## TRIM72 (Tripartite motif-containing protein 72) in Homo sapiens

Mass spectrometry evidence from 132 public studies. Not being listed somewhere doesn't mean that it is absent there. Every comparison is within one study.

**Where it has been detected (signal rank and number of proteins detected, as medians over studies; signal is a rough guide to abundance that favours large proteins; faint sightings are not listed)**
soleus muscle | rank 140 of 4700 (2 studies, 130 to 150)
type 2 skeletal muscle fibers | rank 100 of 1900 (1 study)
muscle-tendon tissue | rank 140 of 3000 (1 study)
skeletal muscle | rank 120 of 2000 (16 studies, middle half 110 to 180)
type 1 skeletal muscle fibers | rank 130 of 1900 (1 study)
skeletal muscle fibers | rank 140 of 2200 (7 studies, 84 to 500)
RD cells (Homo sapiens with Enterovirus A71) | rank 200 of 2600 (1 study)
myotubes | rank 250 of 2500 (3 studies, 150 to 740)
JJN-3 cells | rank 480 of 8400 (1 study)
OPM-2 cells | rank 530 of 8100 (1 study)
MOLM-13 cells | rank 540 of 5800 (3 studies, 460 to 5100)
MO3.13 cells | rank 330 of 1800 (4 studies, 200 to 370)
RH36 cells | rank 560 of 4300 (1 study)
skeletal muscle interstitial fluid | rank 180 of 380 (1 study)
myoblasts | rank 490 of 2700 (2 studies, 350 to 640)
HSMM-C3 cells | rank 620 of 4100 (1 study)
left ventricle myocardium | rank 570 of 2800 (1 study)
myoblasts (Homo sapiens with Zika virus) | rank 620 of 3300 (1 study)
colon cancer cells | rank 950 of 6100 (1 study)
HCT116 cells | rank 1100 of 5400 (32 studies, middle half 810 to 1400)
RS4;11 cells | rank 1100 of 5800 (1 study)
THP-1 cells (Homo sapiens with Mycobacterium marinum) | rank 850 of 3100 (1 study)
Merkel cell carcinoma xenograft tumor (Homo sapiens with Mus musculus) | rank 1700 of 11000 (1 study)
cardiac microtissues | rank 980 of 2800 (1 study)
NCI-H660 cells | rank 1800 of 9500 (1 study)
OCI-AML2 cells | rank 1000 of 2700 (1 study)
RKO cells | rank 1200 of 3500 (3 studies, 580 to 3700)
EOL-1 cells | rank 1600 of 5900 (1 study)
anus | rank 1100 of 2600 (1 study)
midbrain organoids | rank 1800 of 6300 (1 study)
cerebellum | rank 1400 of 3700 (5 studies, 1200 to 2100)
JeKo-1 cells | rank 1700 of 5500 (1 study)
NUGC cells | rank 1200 of 2200 (1 study)
interventricular septum | rank 2100 of 5400 (1 study)
HCCLM3 cells | rank 2300 of 5800 (1 study)
SW1463 cells | rank 2800 of 8600 (1 study)
cerebral cortex | rank 1900 of 3700 (1 study)
cardiac organoids | rank 2300 of 5000 (2 studies, 1800 to 2900)
microglia | rank 2800 of 7200 (1 study)
skeletal muscle myotubes | rank 1900 of 3300 (1 study)
RD cells | rank 3000 of 7700 (2 studies, 900 to 5000)
lung | rank 3300 of 8800 (1 study)
LP-1 cells | rank 3200 of 8100 (1 study)
SEM cells | rank 3300 of 8100 (1 study)
iPSC-derived myoblasts | rank 2800 of 5700 (1 study)
occipital artery | rank 2400 of 4200 (1 study)
Purkinje cells | rank 2300 of 3400 (1 study)
MDA-MB-468 cells | rank 4200 of 11000 (1 study)
gastric cancer cell lines | rank 3700 of 7500 (1 study)
A375 cells | rank 4100 of 9000 (1 study)
LS180 cells | rank 4500 of 11000 (1 study)
left ventricle | rank 3500 of 6200 (3 studies, 2700 to 3900)
HD-MB03 cells | rank 2900 of 4300 (2 studies, 2500 to 3300)
Huh7 xenograft tumor (Homo sapiens with Mus musculus) | rank 3000 of 4400 (1 study)
colorectal cancer organoids | rank 3500 of 6200 (1 study)
iPSC-derived cardiomyocytes | rank 3800 of 6500 (1 study)
head and neck squamous cell carcinoma tumor | rank 4800 of 9200 (1 study)
NCI-H929 cells | rank 4700 of 8500 (1 study)
KBM-7 cells | rank 4700 of 7500 (1 study)
MDA-MB-231 cells | rank 5400 of 9400 (1 study)
SH-SY5Y cells | rank 5700 of 9500 (2 studies, 5300 to 6000)
1321N1 cells | rank 6700 of 11000 (1 study)
SK-MEL-28 cells | rank 6900 of 11000 (1 study)

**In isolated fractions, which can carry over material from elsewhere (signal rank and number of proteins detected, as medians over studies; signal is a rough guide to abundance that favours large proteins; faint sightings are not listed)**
myoblasts, membranes | rank 81 of 3000 (1 study)
myotubes, culture medium | rank 150 of 2500 (1 study)
rhabdomyosarcoma cells, membranes | rank 250 of 4500 (1 study)
MRC-5 cells, membranes | rank 230 of 2800 (1 study)
skeletal muscle, mitochondria-enriched fraction | rank 140 of 1100 (1 study)
HCT116 cells, membranes | rank 320 of 3800 (1 study)
HCT116 cells, cytoplasm | rank 440 of 3000 (2 studies, 410 to 460)
HCT116 cells, nucleus | rank 620 of 4100 (2 studies, 340 to 910)
HCT116 cells, culture medium | rank 540 of 2400 (1 study)

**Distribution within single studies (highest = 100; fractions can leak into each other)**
soft tissue cancer cell lines 100, haematopoietic and lymphoid cancer cell lines 28, lung cancer cell lines 20, central nervous system cancer cell lines 19, down to autonomic ganglia cancer cell lines 10
MOLM-13 cells 100, RS4;11 cells 32, EOL-1 cells 20, THP-1 cells 2, down to PLB-985 cells 1
MHH-CALL-3 cells 100, P30-OHKUBO cells 95, NALL-1 cells 94, Kasumi-9 cells 93, down to MOLT-14 cells 4
HCT116 cells 100, HEK293T cells 5, U2OS cells 5, RPE1 cells 5

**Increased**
engineered cardiac microtissues from human embryonic stem cell-derived cardiomyocytes and fibroblasts | hESC-macrophage engraftment vs no macrophages, day 3 | 1.8× (n=7)
engineered cardiac microtissues from human embryonic stem cell-derived cardiomyocytes and fibroblasts | hESC-macrophage engraftment vs no macrophages, day 14 | 1.9× (n=9)
human HCT116 colorectal cancer cells | BRG1 knockout after 8 months vs early time point | 1.6× (n=2)
human embryonic stem cell-derived skeletal muscle myotubes (GENEA016 line) differentiated in culture | testosterone, follistatin and myokine cocktail combined vs untreated | 1.9× (n=3)
human embryonic stem cell-derived skeletal muscle myotubes (GENEA016 line) differentiated in culture | follistatin vs untreated | 2.3× (n=3)
immortalized human KM155C25 skeletal muscle satellite cells | differentiation day 1 (24 h) vs proliferating myoblasts (day -1) | 1.5× (n=3)
immortalized human KM155C25 skeletal muscle satellite cells | differentiation day 2 (48 h) vs proliferating myoblasts (day -1) | 1.7× (n=3)
immortalized human KM155C25 skeletal muscle satellite cells | differentiation day 3 (72 h) vs proliferating myoblasts (day -1) | 2.2× (n=3)
immortalized human KM155C25 skeletal muscle satellite cells | differentiation day 4 (96 h) vs proliferating myoblasts (day -1) | 3× (n=3)
early-stage non-small cell lung cancer tumours | large cell neuroendocrine carcinoma vs adenocarcinoma | 2.7× (n=10)
human MO3.13 oligodendroglial cell line | PMA (96 h) vs untreated | 2.9× (n=3)
human MO3.13 oligodendroglial cell line | PMA vs untreated | 3× (n=3)
primary human myotubes differentiated in culture from skeletal muscle myoblasts in serum-free medium | day 10 vs day 1 of differentiation, without IGF1 | 3.1× (n=4)
primary human myotubes differentiated in culture from skeletal muscle myoblasts in serum-free medium | day 10 vs day 1 of differentiation, with IGF1 | 3.3× (n=4)
human OCI-Ly18 diffuse large B cell lymphoma cells | EZH2 inhibitor vs DMSO | 2.3× (n=4)
human OCI-Ly8 diffuse large B cell lymphoma cells | DOT1L inhibitor vs DMSO | 1.7× (n=4)
human OCI-Ly8 diffuse large B cell lymphoma cells | DOT1L inhibitor plus EZH2 inhibitor vs DMSO | 2.6× (n=4)
laser-microdissected cells from formalin-fixed prostate tissue of a patient with signet ring cell carcinoma | signet ring carcinoma cells vs non-cancerous epithelial cells | quantified only in signet ring cells (n=3)

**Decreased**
chromatin fraction of human BLaER1 cells | 24 h after induction vs uninduced, both DMSO vehicle | 2× (n=3)
human HCCLM3 hepatocellular carcinoma cells | TGFB1 (10 ng/mL, 48 h) vs untreated | 2.1× (n=3)

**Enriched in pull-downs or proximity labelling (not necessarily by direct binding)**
streptavidin pull-downs of biotinylated nuclear proteins from human HCT116 cells | RBM42-APEX2 pull-down vs parental control without APEX2, both etoposide-treated | 4× (n=3)

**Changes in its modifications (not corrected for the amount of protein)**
K178 acetylation (Q6ZMU5): human JJN3 multiple myeloma cells | KANSL2 knockout vs wild type | 1.3× higher (n=4)
K317 acetylation (Q6ZMU5): human JJN3 multiple myeloma cells | KANSL2 knockout vs wild type | 1.4× higher (n=4)